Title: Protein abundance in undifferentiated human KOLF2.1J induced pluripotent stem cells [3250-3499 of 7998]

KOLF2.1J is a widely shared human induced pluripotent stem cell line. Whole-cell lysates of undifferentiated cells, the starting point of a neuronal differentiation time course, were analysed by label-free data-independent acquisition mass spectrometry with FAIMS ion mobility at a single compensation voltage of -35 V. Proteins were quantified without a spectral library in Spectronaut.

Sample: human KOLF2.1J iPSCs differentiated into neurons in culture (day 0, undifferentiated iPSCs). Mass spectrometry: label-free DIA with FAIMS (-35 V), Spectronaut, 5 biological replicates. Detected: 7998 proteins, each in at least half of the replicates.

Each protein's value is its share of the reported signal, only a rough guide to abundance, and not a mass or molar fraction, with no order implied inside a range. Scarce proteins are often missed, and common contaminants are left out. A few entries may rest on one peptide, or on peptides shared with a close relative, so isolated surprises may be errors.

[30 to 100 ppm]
  ABL1 – Tyrosine-protein kinase ABL1
  ACADSB – Short/branched chain specific acyl-CoA dehydrogenase, mitochondrial
  ACTR8 – Actin-related protein 8
  ADPGK – ADP-dependent glucokinase
  ADRM1 – Proteasomal ubiquitin receptor ADRM1
  AEN – Apoptosis-enhancing nuclease
  ALG11 – GDP-Man:Man(3)GlcNAc(2)-PP-Dol alpha-1,2-mannosyltransferase
  ALG2 – Alpha-1,3/1,6-mannosyltransferase ALG2
  AMPH – Amphiphysin
  AP3S2 – AP-3 complex subunit sigma-2
  APBB1 – Amyloid beta precursor protein binding family B member 1
  APC – Adenomatous polyposis coli protein
  ARFGEF3 – Brefeldin A-inhibited guanine nucleotide-exchange protein 3
  ARHGEF40 – Rho guanine nucleotide exchange factor 40
  ARMCX3 – Armadillo repeat-containing X-linked protein 3
  ASL – Argininosuccinate lyase
  ATAT1 – Alpha-tubulin N-acetyltransferase 1
  ATF2 – Cyclic AMP-dependent transcription factor ATF-2
  ATP1A2 – Sodium/potassium-transporting ATPase subunit alpha-2
  AUP1 – Lipid droplet-regulating VLDL assembly factor AUP1
  BCAP29 – B-cell receptor-associated protein 29
  BCL7C – B-cell CLL/lymphoma 7 protein family member C
  BNIP1 – Vesicle transport protein SEC20
  BRD2 – Bromodomain-containing protein 2
  BRMS1 – Breast cancer metastasis-suppressor 1
  C1orf122 – Uncharacterized protein C1orf122
  CA2 – Carbonic anhydrase 2
  CAMKV – CaM kinase-like vesicle-associated protein
  CASP9 – Caspase-9
  CAT – Catalase
  CCDC134 – Coiled-coil domain-containing protein 134
  CCNH – Cyclin-H
  CHCHD2P9/CHCHD2 – Putative coiled-coil-helix-coiled-coil-helix domain-containing protein CHCHD2P9, mitochondrial
  CHMP2A – Charged multivesicular body protein 2a
  CHPF – Chondroitin sulfate synthase 2
  CHPT1 – Cholinephosphotransferase 1
  CIP2A – Protein CIP2A
  CLIP1 – CAP-Gly domain-containing linker protein 1
  COG8 – Conserved oligomeric Golgi complex subunit 8
  COX20 – Cytochrome c oxidase assembly protein COX20, mitochondrial
  CPSF4 – Cleavage and polyadenylation specificity factor subunit 4
  CRYM – Ketimine reductase mu-crystallin
  CTH – Cystathionine gamma-lyase
  CTSL – Procathepsin L
  CTTNBP2 – Cortactin-binding protein 2
  CTTNBP2NL – CTTNBP2 N-terminal-like protein
  CUL5 – Cullin-5
  CUTC – Copper homeostasis protein cutC homolog
  CYP20A1 – Cytochrome P450 20A1
  CZIB – CXXC motif containing zinc binding protein
  DDR1 – Epithelial discoidin domain-containing receptor 1
  DDX39A – ATP-dependent RNA helicase DDX39A
  DDX55 – ATP-dependent RNA helicase DDX55
  DEGS1 – Sphingolipid delta(4)-desaturase DES1
  DIPK2A – Divergent protein kinase domain 2A
  DLG1 – Disks large homolog 1
  DNM3 – Dynamin-3
  DPPA2 – Developmental pluripotency-associated protein 2
  DTNA – Dystrobrevin alpha
  EED – Polycomb protein EED
  ELAVL2 – ELAV-like protein 2
  EMC2 – ER membrane protein complex subunit 2
  ENOPH1 – Enolase-phosphatase E1
  ERAL1 – GTPase Era, mitochondrial
  ESF1 – ESF1 homolog
  EXOC8 – Exocyst complex component 8
  EXOG – Nuclease EXOG, mitochondrial
  FAF1 – FAS-associated factor 1
  FASTKD3 – FAST kinase domain-containing protein 3, mitochondrial
  FBXO2 – F-box only protein 2
  FBXO5 – F-box only protein 5
  FIS1 – Mitochondrial fission 1 protein
  GALNT1 – Polypeptide N-acetylgalactosaminyltransferase 1
  GFM2 – Ribosome-releasing factor 2, mitochondrial
  GLA – Alpha-galactosidase A
  GLMN – Glomulin
  GLRX5 – Glutaredoxin-related protein 5, mitochondrial
  GLUL – Glutamine synthetase
  GOLGA3 – Golgin subfamily A member 3
  GOLPH3L – Golgi phosphoprotein 3-like
  GPC2 – Glypican-2
  GRAMD1A – Protein Aster-A
  GREB1L – GREB1-like protein
  GRPEL2 – GrpE protein homolog 2, mitochondrial
  GYG1 – Glycogenin-1
  H2BC1 – Histone H2B type 1-A
  HAUS6 – HAUS augmin-like complex subunit 6
  HBS1L – HBS1-like protein
  HDGFL3 – Hepatoma-derived growth factor-related protein 3
  HERC6 – Probable E3 ubiquitin-protein ligase HERC6
  HEXB – Beta-hexosaminidase subunit beta
  HIRIP3 – HIRA-interacting protein 3
  HMCES – Abasic site processing protein HMCES
  HPRT1 – Hypoxanthine-guanine phosphoribosyltransferase
  IGFBP2 – Insulin-like growth factor-binding protein 2
  INPP4A – Inositol polyphosphate-4-phosphatase type I A
  INPPL1 – Phosphatidylinositol 3,4,5-trisphosphate 5-phosphatase 2
  ITGA5 – Integrin alpha-5
  KGD4 – Alpha-ketoglutarate dehydrogenase component 4
  KHDRBS3 – KH domain-containing, RNA-binding, signal transduction-associated protein 3
  KLC4 – Kinesin light chain 4
  KNTC1 – Kinetochore-associated protein 1
  KRR1 – KRR1 small subunit processome component homolog
  KSR1 – Kinase suppressor of Ras 1
  KYAT1 – Kynurenine--oxoglutarate transaminase 1
  L3MBTL3 – Lethal(3)malignant brain tumor-like protein 3
  LAD1 – Ladinin-1
  LINGO1 – Leucine-rich repeat and immunoglobulin-like domain-containing nogo receptor-interacting protein 1
  LRRC41 – Leucine-rich repeat-containing protein 41
  LRRC42 – Leucine-rich repeat-containing protein 42
  LRSAM1 – E3 ubiquitin-protein ligase LRSAM1
  LRWD1 – Leucine-rich repeat and WD repeat-containing protein 1
  MAGI1 – Membrane-associated guanylate kinase, WW and PDZ domain-containing protein 1
  MAPK10 – Stress-activated protein kinase JNK
  MAVS – Mitochondrial antiviral-signaling protein
  ME1 – NADP-dependent malic enzyme
  MED24 – Mediator of RNA polymerase II transcription subunit 24
  MEX3A – RNA-binding protein MEX3A
  MID1 – E3 ubiquitin-protein ligase Midline-1
  MPI – Mannose-6-phosphate isomerase
  MPV17L2 – Mpv17-like protein 2
  MRPL16 – Large ribosomal subunit protein uL16m
  MRPL46 – Large ribosomal subunit protein mL46
  MRPS14 – Small ribosomal subunit protein uS14m
  MTCH1 – Mitochondrial carrier homolog 1
  MTMR2 – Phosphatidylinositol-3,5-bisphosphate 3-phosphatase MTMR2
  MTMR6 – Phosphatidylinositol-3,5-bisphosphate 3-phosphatase MTMR6
  MTNAP1 – Mitochondrial nucleoid-associated protein 1
  MTR – Methionine synthase
  MUC19 – Mucin-19
  MYO5A – Unconventional myosin-Va
  MYO5C – Unconventional myosin-Vc
  N4BP2 – NEDD4-binding protein 2
  NAPRT – Nicotinate phosphoribosyltransferase
  NARS2 – Asparaginyl-tRNA synthetase
  NBEA – Neurobeachin
  NDE1 – Nuclear distribution protein nudE homolog 1
  NHSL3 – NHS-like protein 3
  NNT – NAD(P) transhydrogenase, mitochondrial
  NOTCH3 – Neurogenic locus notch homolog protein 3
  NSUN4 – 5-cytosine rRNA methyltransferase NSUN4
  OBSL1 – Obscurin-like protein 1
  OCRL – Inositol polyphosphate 5-phosphatase OCRL
  ORC1 – Origin recognition complex subunit 1
  OSBPL1A – Oxysterol-binding protein-related protein 1
  PALD1 – Paladin
  PARD6B – Partitioning defective 6 homolog beta
  PCF11 – Pre-mRNA cleavage complex 2 protein Pcf11
  PEPD – Xaa-Pro dipeptidase
  PEX3 – Peroxisomal biogenesis factor 3
  PIGG – GPI ethanolamine phosphate transferase 2, catalytic subunit
  PIR – Pirin
  PITPNA – Phosphatidylinositol transfer protein alpha isoform
  PITPNC1 – Cytoplasmic phosphatidylinositol transfer protein 1
  PKN2 – Serine/threonine-protein kinase N2
  PLBD2 – Putative phospholipase B-like 2
  PLS1 – Plastin-1
  PLXNB1 – Plexin-B1
  POLR3D – DNA-directed RNA polymerase III subunit RPC4
  POLR3E – DNA-directed RNA polymerase III subunit RPC5
  PPA2 – Inorganic pyrophosphatase 2, mitochondrial
  PPIH – Peptidyl-prolyl cis-trans isomerase H
  PPP1R17 – Protein phosphatase 1 regulatory subunit 17
  PPP1R3F – Protein phosphatase 1 regulatory subunit 3F
  PRCC – Proline-rich protein PRCC
  PRKACB – cAMP-dependent protein kinase catalytic subunit beta
  PTPRA – Receptor-type tyrosine-protein phosphatase alpha
  RAB6B – Ras-related protein Rab-6B
  RABGAP1 – Rab GTPase-activating protein 1
  RAPGEF6 – Rap guanine nucleotide exchange factor 6
  RBM33 – RNA-binding protein 33
  RBPJ – Recombining binding protein suppressor of hairless
  RBX1 – E3 ubiquitin-protein ligase RBX1
  RELCH – RAB11-binding protein RELCH
  RIC8B – Chaperone Ric-8B
  RNF7 – RING-box protein 2
  RPS25 – Small ribosomal subunit protein eS25
  SACS – Sacsin
  SAFB2 – Scaffold attachment factor B2
  SALL1 – Sal-like protein 1
  SCAF1 – Splicing factor, arginine/serine-rich 19
  SCO2 – Protein SCO2 homolog, mitochondrial
  SCYL1 – N-terminal kinase-like protein
  SELENOH – Selenoprotein H
  SETD1A – Histone-lysine N-methyltransferase SETD1A
  SIRT5 – NAD-dependent protein deacylase sirtuin-5, mitochondrial
  SIX4 – Homeobox protein SIX4
  SLC16A2 – Monocarboxylate transporter 8
  SLC25A1 – Tricarboxylate transport protein, mitochondrial
  SLC25A21 – Mitochondrial 2-oxodicarboxylate carrier
  SLC30A9 – Proton-coupled zinc antiporter SLC30A9, mitochondrial
  SMG6 – Telomerase-binding protein EST1A
  SNX8 – Sorting nexin-8
  SORL1 – Sortilin-related receptor
  SORT1 – Sortilin
  SPART – Spartin
  SPAST – Spastin
  SRCAP – Helicase SRCAP
  SSU72 – RNA polymerase II subunit A C-terminal domain phosphatase SSU72
  STAG2 – Cohesin subunit SA-2
  STRN4 – Striatin-4
  STUB1 – E3 ubiquitin-protein ligase CHIP
  SUFU – Suppressor of fused homolog
  SYNE2 – Nesprin-2
  TAB1 – TGF-beta-activated kinase 1 and MAP3K7-binding protein 1
  TACO1 – Translational activator of cytochrome c oxidase 1
  TAF4 – Transcription initiation factor TFIID subunit 4
  TAOK3 – Serine/threonine-protein kinase TAO3
  TBC1D17 – TBC1 domain family member 17
  TBL2 – Transducin beta-like protein 2
  TCAF1 – TRPM8 channel-associated factor 1
  TCF20 – Transcription factor 20
  TDRP – Testis development-related protein
  TMEM11 – Transmembrane protein 11, mitochondrial
  TMEM14C – Transmembrane protein 14C
  TMEM160 – Transmembrane protein 160
  TOP3B – DNA topoisomerase 3-beta-1
  TRAPPC11 – Trafficking protein particle complex subunit 11
  TRAPPC12 – Trafficking protein particle complex subunit 12
  TRIM26 – Tripartite motif-containing protein 26
  TRIM27 – Zinc finger protein RFP
  TRIM32 – E3 ubiquitin-protein ligase TRIM32
  TSR2 – Pre-rRNA-processing protein TSR2 homolog
  TTN – Titin
  TUSC2 – Tumor suppressor candidate 2
  TWSG1 – Twisted gastrulation protein homolog 1
  UBL5 – Ubiquitin-like protein 5
  UBN2 – Ubinuclein-2
  UFM1 – Ubiquitin-fold modifier 1
  UFSP2 – Ufm1-specific protease 2
  UHRF2 – E3 ubiquitin-protein ligase UHRF2
  UNC119B – Protein unc-119 homolog B
  UXT – Protein UXT
  VAT1L – Synaptic vesicle membrane protein VAT-1 homolog-like
  VSNL1 – Visinin-like protein 1
  VWA1 – von Willebrand factor A domain-containing protein 1
  WASHC1/WASH3P/WASH2P – WASH complex subunit 1
  WASHC4 – WASH complex subunit 4
  WDR75 – WD repeat-containing protein 75
  WNK2 – Serine/threonine-protein kinase WNK2
  WWP2 – NEDD4-like E3 ubiquitin-protein ligase WWP2
  YIF1B – Protein YIF1
  ZCCHC17 – Zinc finger CCHC domain-containing protein 17
  ZIC2 – Zinc finger protein ZIC 2
  ZIC5 – Zinc finger protein ZIC 5
  ZNF318 – Zinc finger protein 318
  ZNF384 – Zinc finger protein 384
  ZNF532 – Zinc finger protein 532
  ZNF668 – Zinc finger protein 668
  ZSCAN10 – Zinc finger and SCAN domain-containing protein 10